BT_3312, Glucosylceramidase in Bacteroides thetaiotaomicron [Q8A2J3]

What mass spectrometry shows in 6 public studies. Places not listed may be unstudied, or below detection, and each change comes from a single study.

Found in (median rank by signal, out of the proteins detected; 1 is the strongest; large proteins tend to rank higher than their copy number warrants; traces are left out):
• cultured cells [#1000 of 1800 (2 studies, 750 to 1300)]

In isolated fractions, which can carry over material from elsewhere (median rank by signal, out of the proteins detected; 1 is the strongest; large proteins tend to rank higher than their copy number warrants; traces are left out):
• cultured cells, outer membrane vesicles [#140 of 760 (1 study)]
• cultured cells, membranes [#450 of 3200 (1 study)]

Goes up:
• yeast protein vs glucose as sole carbon source, in Bacteroides thetaiotaomicron VPI-5482 cultures in minimal medium: quantified only in Yeast protein (n=3)
• co-culture with Agathobacter rectalis vs mono-culture, in Bacteroides thetaiotaomicron grown anaerobically in mGAM medium: 1.9-fold (n=4)

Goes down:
• egg-white protein vs yeast protein as sole carbon source, in Bacteroides thetaiotaomicron VPI-5482 cultures in minimal medium: quantified only in Yeast protein (n=4)
• glucose-6-phosphate dehydrogenase (BT1221) deletion vs wild type, in outer membrane vesicles from cultures of Bacteroides thetaiotaomicron VPI-5482: 1.8-fold (n=5)
• BT1221 (G6PDH) deletion vs wild type, in whole cells of Bacteroides thetaiotaomicron VPI-5482: 2.6-fold (n=6)